Title: Sus scrofa UQCR10 (Complex III subunit 9)

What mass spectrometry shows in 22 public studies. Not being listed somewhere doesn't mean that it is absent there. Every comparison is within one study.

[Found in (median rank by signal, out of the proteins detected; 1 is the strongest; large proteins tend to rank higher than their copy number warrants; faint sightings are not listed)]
- heart	#130 of 2400 (1 study)
- heart left ventricle	#320 of 2400 (2 studies, 210 to 430)
- longissimus dorsi muscle	#500 of 5100 (1 study)
- sperm	#290 of 1700 (1 study)
- left atrium	#540 of 5200 (1 study)
- right ventricle	#570 of 5000 (1 study)
- right atrium	#580 of 5200 (1 study)
- oocytes	#440 of 1700 (1 study)
- pancreatic ductal organoids	#1100 of 8300 (1 study)
- left ventricle	#890 of 5000 (1 study)
- caudate nucleus	#940 of 5100 (1 study)
- granulosa cells	#780 of 3100 (1 study)
- sperm	#620 of 1500 (2 studies, 580 to 660)
- kidney	#930 of 3300 (1 study)
- vocal fold	#670 of 1600 (1 study)
- pancreas	#1500 of 6900 (1 study)
- anterior pituitary cells	#1600 of 6400 (1 study)
- cerebral cortex	#1400 of 4600 (1 study)
- pituitary gland	#1800 of 6400 (1 study)
- proximal colon	#1500 of 3500 (1 study)
- lung	#1700 of 4600 (1 study)
- breast	#1200 of 2200 (1 study)
- fermented sausage (Sus scrofa with Lactococcus lactis)	#1200 of 1900 (1 study)
- liver	#1200 of 1900 (1 study)
- stomach pylorus	#1700 of 3000 (1 study)
- distal colon	#2100 of 3200 (1 study)
- cecum	#2300 of 3500 (1 study)

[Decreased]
- 6 months vs 0 months old, small-body Lijiang pigs — longissimus dorsi muscle of small-body Lijiang pigs — 1.7x (n=3)